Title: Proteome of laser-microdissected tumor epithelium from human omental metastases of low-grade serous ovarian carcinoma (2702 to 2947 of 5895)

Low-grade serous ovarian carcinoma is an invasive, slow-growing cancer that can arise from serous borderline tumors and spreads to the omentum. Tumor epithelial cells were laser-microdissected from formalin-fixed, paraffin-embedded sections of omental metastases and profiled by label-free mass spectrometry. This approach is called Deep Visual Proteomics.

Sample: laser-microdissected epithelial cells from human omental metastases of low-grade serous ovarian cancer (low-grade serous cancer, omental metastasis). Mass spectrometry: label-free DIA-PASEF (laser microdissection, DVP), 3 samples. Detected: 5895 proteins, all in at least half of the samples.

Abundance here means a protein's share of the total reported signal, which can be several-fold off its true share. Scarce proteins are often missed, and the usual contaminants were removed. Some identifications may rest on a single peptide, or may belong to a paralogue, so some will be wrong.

gene	name	abundance (ppm)	found_in
VPS13C	Intermembrane lipid transfer protein VPS13C	38	3/3
TBCD	Tubulin-specific chaperone D	38	3/3
CEBPZ	CCAAT/enhancer-binding protein zeta	38	3/3
MIA2	Melanoma inhibitory activity protein 2	38	3/3
TIGAR	Fructose-2,6-bisphosphatase TIGAR	38	3/3
OXA1L	Mitochondrial inner membrane protein OXA1L	38	3/3
TMEM238	Transmembrane protein 238	38	3/3
CSDE1	Cold shock domain-containing protein E1	38	3/3
OLFML3	Olfactomedin-like protein 3	38	3/3
TSFM	Elongation factor Ts, mitochondrial	38	3/3
BBOX1	Gamma-butyrobetaine dioxygenase	38	2/3
DRAP1	Dr1-associated corepressor	38	3/3
IRF2BP1	Interferon regulatory factor 2-binding protein 1	38	3/3
RANBP3	Ran-binding protein 3	37	3/3
AAMDC	Mth938 domain-containing protein	37	3/3
ARHGAP21	Rho GTPase-activating protein 21	37	2/3
CPT2	Carnitine O-palmitoyltransferase 2, mitochondrial	37	3/3
TRIP12	E3 ubiquitin-protein ligase TRIP12	37	3/3
CRNKL1	Crooked neck-like protein 1	37	3/3
GCLM	Glutamate--cysteine ligase regulatory subunit	37	3/3
CUTA	Protein CutA	37	3/3
LTF	Lactotransferrin	37	3/3
STX16	Syntaxin-16	37	3/3
RFX8	DNA-binding protein RFX8	37	2/3
GALK2	N-acetylgalactosamine kinase	37	3/3
APOD	Apolipoprotein D	37	2/3
IRAK4	Interleukin-1 receptor-associated kinase 4	37	3/3
HDAC7	Histone deacetylase 7	37	3/3
PUM1	Pumilio homolog 1	37	3/3
MIPEP	Mitochondrial intermediate peptidase	37	3/3
IGHV3-15/IGHV3-73/IGHV3-72	Immunoglobulin heavy variable 3-15	37	3/3
GBF1	Golgi-specific brefeldin A-resistance guanine nucleotide exchange factor 1	37	3/3
COG2	Conserved oligomeric Golgi complex subunit 2	37	3/3
DBI	Acyl-CoA-binding protein	37	3/3
UBE2L6	Ubiquitin/ISG15-conjugating enzyme E2 L6	37	3/3
UBE2E2	Ubiquitin-conjugating enzyme E2 E2	37	3/3
PDCD5	Programmed cell death protein 5	37	3/3
KDM3B	Lysine-specific demethylase 3B	37	3/3
CSNK2A2	Casein kinase II subunit alpha'	37	3/3
EEF1E1	Eukaryotic translation elongation factor 1 epsilon-1	37	3/3
ARFIP2	Arfaptin-2	37	3/3
NAT14	Probable N-acetyltransferase 14	37	3/3
SCAF4	SR-related and CTD-associated factor 4	37	3/3
DNAJC3	DnaJ homolog subfamily C member 3	37	3/3
EIF2B5	Translation initiation factor eIF2B subunit epsilon	37	3/3
MXD3	Max dimerization protein 3	37	3/3
GATAD2A	Transcriptional repressor p66-alpha	37	3/3
TIMM50	Mitochondrial import inner membrane translocase subunit TIM50	36	3/3
NDUFB1	NADH dehydrogenase [ubiquinone] 1 beta subcomplex subunit 1	36	3/3
EIPR1	EARP and GARP complex-interacting protein 1	36	3/3
LPCAT3	Lysophospholipid acyltransferase 5	36	3/3
MROH1	Maestro heat-like repeat-containing protein family member 1	36	3/3
NAT1	Arylamine N-acetyltransferase 1	36	3/3
CFAP58	Cilia- and flagella-associated protein 58	36	3/3
UBAC2	Ubiquitin-associated domain-containing protein 2	36	3/3
ATG7	Ubiquitin-like modifier-activating enzyme ATG7	36	3/3
QPRT	Nicotinate-nucleotide pyrophosphorylase [carboxylating]	36	3/3
MTM1	Myotubularin	36	3/3
GTF2A2	Transcription initiation factor IIA subunit 2	36	3/3
SERPINB8	Serpin B8	36	3/3
GRSF1	G-rich sequence factor 1	36	3/3
NOP9	Nucleolar protein 9	36	3/3
SKIC2	Superkiller complex protein 2	36	3/3
TMEM19	Transmembrane protein 19	36	3/3
DUT	Deoxyuridine 5'-triphosphate nucleotidohydrolase, mitochondrial	36	3/3
LANCL2	LanC-like protein 2	36	3/3
PPFIBP2	Liprin-beta-2	36	3/3
NEK9	Serine/threonine-protein kinase Nek9	36	3/3
SMCHD1	Structural maintenance of chromosomes flexible hinge domain-containing protein 1	36	3/3
PSMD4	26S proteasome non-ATPase regulatory subunit 4	36	3/3
APOC1	Apolipoprotein C-I	36	3/3
BYSL	Bystin	36	3/3
CPT1B	Carnitine O-palmitoyltransferase 1, muscle isoform	36	3/3
AGR3	Anterior gradient protein 3	36	3/3
UTP6	U3 small nucleolar RNA-associated protein 6 homolog	36	3/3
IGSF8	Immunoglobulin superfamily member 8	36	3/3
MYO18A	Unconventional myosin-XVIIIa	36	3/3
STXBP1	Syntaxin-binding protein 1	36	3/3
DMAP1	DNA methyltransferase 1-associated protein 1	36	3/3
TMED1	Transmembrane emp24 domain-containing protein 1	36	3/3
EMC8	ER membrane protein complex subunit 8	36	3/3
UBE2O	(E3-independent) E2 ubiquitin-conjugating enzyme	36	3/3
FAT3	Protocadherin Fat 3	36	3/3
ITIH4	Inter-alpha-trypsin inhibitor heavy chain H4	36	3/3
TSR1	Pre-rRNA-processing protein TSR1 homolog	36	3/3
RRP15	RRP15-like protein	36	3/3
IFT27	Intraflagellar transport protein 27 homolog	35	3/3
PARN	Poly(A)-specific ribonuclease PARN	35	3/3
IDE	Insulin-degrading enzyme	35	3/3
UBE2K	Ubiquitin-conjugating enzyme E2 K	35	3/3
CRYL1	Lambda-crystallin homolog	35	3/3
UBXN6	UBX domain-containing protein 6	35	3/3
RAE1	mRNA export factor RAE1	35	3/3
BTF3	Transcription factor BTF3	35	3/3
PSPH	Phosphoserine phosphatase	35	3/3
SELENOO	Protein adenylyltransferase SelO, mitochondrial	35	3/3
THOC2	THO complex subunit 2	35	3/3
THOC5	THO complex subunit 5	35	3/3
PSMF1	Proteasome inhibitor PI31 subunit	35	3/3
SMIM20	Small integral membrane protein 20	35	3/3
DIDO1	Death-inducer obliterator 1	35	3/3
ALDH16A1	Aldehyde dehydrogenase family 16 member A1	35	3/3
KCTD14	BTB/POZ domain-containing protein KCTD14	35	3/3
RBM34	RNA-binding protein 34	35	3/3
USP11	Ubiquitin carboxyl-terminal hydrolase 11	35	3/3
AMDHD2	N-acetylglucosamine-6-phosphate deacetylase	35	3/3
KRR1	KRR1 small subunit processome component homolog	35	3/3
SLC27A6	Long-chain fatty acid transport protein 6	35	2/3
RPIA	Ribose-5-phosphate isomerase	35	3/3
STXBP6	Syntaxin-binding protein 6	35	3/3
PLEKHA7	Pleckstrin homology domain-containing family A member 7	35	3/3
SNX18	Sorting nexin-18	35	3/3
AUP1	Lipid droplet-regulating VLDL assembly factor AUP1	35	3/3
CD63	CD63 antigen	35	3/3
CDIPT	CDP-diacylglycerol--inositol 3-phosphatidyltransferase	35	3/3
ZC3H11A	Zinc finger CCCH domain-containing protein 11A	35	3/3
NCBP1	Nuclear cap-binding protein subunit 1	35	3/3
MYCBP2	E3 ubiquitin-protein ligase MYCBP2	35	3/3
ZNF512B	Zinc finger protein 512B	35	3/3
PRPF4	U4/U6 small nuclear ribonucleoprotein Prp4	35	3/3
ASAP2	Arf-GAP with SH3 domain, ANK repeat and PH domain-containing protein 2	35	3/3
MYDGF	Myeloid-derived growth factor	35	3/3
SREK1	Splicing regulatory glutamine/lysine-rich protein 1	35	3/3
DDX41	Probable ATP-dependent RNA helicase DDX41	35	3/3
ARL6IP1	ADP-ribosylation factor-like protein 6-interacting protein 1	35	3/3
AACS	Acetoacetyl-CoA synthetase	35	3/3
CELSR2	Cadherin EGF LAG seven-pass G-type receptor 2	35	3/3
SORL1	Sortilin-related receptor	35	3/3
THOC6	THO complex subunit 6	35	3/3
EXOSC10	Exosome complex component 10	35	3/3
WDR3	WD repeat-containing protein 3	35	3/3
EIF2B4	Translation initiation factor eIF2B subunit delta	35	3/3
ZNF529	Zinc finger protein 529	35	3/3
AARS2	Alanine--tRNA ligase, mitochondrial	35	3/3
FAM83H	Protein FAM83H	35	3/3
CD151	CD151 antigen	35	3/3
ITGB2	Integrin beta-2	35	3/3
FBLIM1	Filamin-binding LIM protein 1	35	2/3
TPD52L1	Tumor protein D53	35	3/3
HMOX2	Heme oxygenase 2	35	3/3
AASDHPPT	L-aminoadipate-semialdehyde dehydrogenase-phosphopantetheinyl transferase	35	3/3
C8orf82	UPF0598 protein C8orf82	35	3/3
TMTC4	Protein O-mannosyl-transferase TMTC4	35	2/3
GHDC	GH3 domain-containing protein	34	3/3
CEP83	Centrosomal protein of 83 kDa	34	3/3
SLC3A2	Amino acid transporter heavy chain SLC3A2	34	3/3
CYP51A1	Lanosterol 14-alpha demethylase	34	3/3
SORT1	Sortilin	34	3/3
CYP2S1	Cytochrome P450 2S1	34	3/3
TMEM209	Transmembrane protein 209	34	3/3
LDAH	Lipid droplet-associated hydrolase	34	3/3
EPHA7	Ephrin type-A receptor 7	34	3/3
DERA	Deoxyribose-phosphate aldolase	34	3/3
SLC4A2	Anion exchange protein 2	34	3/3
NID1	Nidogen-1	34	3/3
ADGB	Androglobin	34	3/3
RAB3GAP1	Rab3 GTPase-activating protein catalytic subunit	34	3/3
GGCX	Vitamin K-dependent gamma-carboxylase	34	3/3
VPS11	Vacuolar protein sorting-associated protein 11 homolog	34	3/3
NDUFA3	NADH dehydrogenase [ubiquinone] 1 alpha subcomplex subunit 3	34	3/3
ATOX1	Copper transport protein ATOX1	34	3/3
COL5A2	Collagen alpha-2(V) chain	34	3/3
TJP3	Tight junction protein ZO-3	34	3/3
GPRC5A	Retinoic acid-induced protein 3	34	3/3
ARFGEF1	Brefeldin A-inhibited guanine nucleotide-exchange protein 1	34	3/3
CRTAP	Cartilage-associated protein	34	3/3
CAV1	Caveolin-1	34	3/3
PFDN6	Prefoldin subunit 6	34	3/3
OAS3	2'-5'-oligoadenylate synthase 3	34	3/3
GHITM	Growth hormone-inducible transmembrane protein	34	3/3
RGS22	Regulator of G-protein signaling 22	34	2/3
FOXK2	Forkhead box protein K2	34	3/3
POF1B	Protein POF1B	34	3/3
DNAJC17	DnaJ homolog subfamily C member 17	34	3/3
MRPL39	Large ribosomal subunit protein mL39	34	3/3
TRADD	Tumor necrosis factor receptor type 1-associated DEATH domain protein	34	3/3
ISLR	Immunoglobulin superfamily containing leucine-rich repeat protein	34	3/3
KIF17	Kinesin-like protein KIF17	34	3/3
SPTB	Spectrin beta chain, erythrocytic	34	3/3
EEFSEC	Selenocysteine-specific elongation factor	34	3/3
SMYD3	Histone-lysine N-methyltransferase SMYD3	34	3/3
ALAD	Delta-aminolevulinic acid dehydratase	34	3/3
TMOD3	Tropomodulin-3	34	3/3
RFC3	Replication factor C subunit 3	34	3/3
CMTR1	Cap-specific mRNA (nucleoside-2'-O-)-methyltransferase 1	34	3/3
VPS16	Vacuolar protein sorting-associated protein 16 homolog	34	3/3
CD81	CD81 antigen	34	3/3
LYN	Tyrosine-protein kinase Lyn	34	3/3
STK24	Serine/threonine-protein kinase 24	34	3/3
TMEM67	Meckelin	34	3/3
ZC3H15	Zinc finger CCCH domain-containing protein 15	34	3/3
SMARCD1	SWI/SNF-related matrix-associated actin-dependent regulator of chromatin subfamily D member 1	34	3/3
ATAD1	Outer mitochondrial transmembrane helix translocase	34	3/3
RFC2	Replication factor C subunit 2	34	3/3
PADI2	Protein-arginine deiminase type-2	33	3/3
PLG	Plasminogen	33	3/3
MPI	Mannose-6-phosphate isomerase	33	3/3
METTL14	N(6)-adenosine-methyltransferase non-catalytic subunit METTL14	33	3/3
SLC39A6	Zinc transporter ZIP6	33	3/3
HS1BP3	HCLS1-binding protein 3	33	3/3
MSI2	RNA-binding protein Musashi homolog 2	33	3/3
VPS25	Vacuolar protein-sorting-associated protein 25	33	3/3
CFDP1	Craniofacial development protein 1	33	3/3
PPIG	Peptidyl-prolyl cis-trans isomerase G	33	3/3
ROM1	Rod outer segment membrane protein 1	33	3/3
MRPS12	Small ribosomal subunit protein uS12m	33	3/3
MRPS7	Small ribosomal subunit protein uS7m	33	3/3
PCYT2	Ethanolamine-phosphate cytidylyltransferase	33	3/3
BPHL	Serine hydrolase BPHL	33	3/3
OGDHL	2-oxoglutarate dehydrogenase-like, mitochondrial	33	3/3
NUP35	Nucleoporin NUP35	33	3/3
GPR39	G-protein coupled receptor 39	33	3/3
UNC119B	Protein unc-119 homolog B	33	3/3
SURF4	Surfeit locus protein 4	33	3/3
FHIT	Bis(5'-adenosyl)-triphosphatase	33	3/3
PARS2	Probable proline--tRNA ligase, mitochondrial	33	2/3
WFS1	Wolframin	33	3/3
ECPAS	Proteasome adapter and scaffold protein ECM29	33	3/3
TRPT1	tRNA 2'-phosphotransferase 1	33	3/3
RPS6KA3	Ribosomal protein S6 kinase alpha-3	33	3/3
PPP4C	Serine/threonine-protein phosphatase 4 catalytic subunit	33	3/3
RBBP9	Serine hydrolase RBBP9	33	3/3
ACBD3	Golgi resident protein GCP60	33	3/3
RBBP7	Histone-binding protein RBBP7	33	3/3
SCLY	Selenocysteine lyase	33	3/3
PPP6R1	Serine/threonine-protein phosphatase 6 regulatory subunit 1	33	3/3
PTPN6	Tyrosine-protein phosphatase non-receptor type 6	33	3/3
NAB1	NGFI-A-binding protein 1	33	3/3
AHCTF1	Protein ELYS	33	3/3
APOO	MICOS complex subunit MIC26	33	3/3
S100A14	Protein S100-A14	33	2/3
NXF1	Nuclear RNA export factor 1	33	3/3
EFHD2	EF-hand domain-containing protein D2	33	3/3
NDUFB7	NADH dehydrogenase [ubiquinone] 1 beta subcomplex subunit 7	33	3/3
TNPO3	Transportin-3	33	3/3
DRG1	Developmentally-regulated GTP-binding protein 1	33	3/3
PDXP	Chronophin	33	3/3
CYTH2	Cytohesin-2	33	3/3
NSDHL	Sterol-4-alpha-carboxylate 3-dehydrogenase, decarboxylating	33	3/3
CZIB	CXXC motif containing zinc binding protein	33	3/3
NUCB2	Nucleobindin-2	33	3/3
THOC1	THO complex subunit 1	33	3/3
SLC7A5	Large neutral amino acids transporter small subunit 1	33	3/3
DAP3	Small ribosomal subunit protein mS29	33	3/3
PLS1	Plastin-1	33	3/3
SEC24B	Protein transport protein Sec24B	33	3/3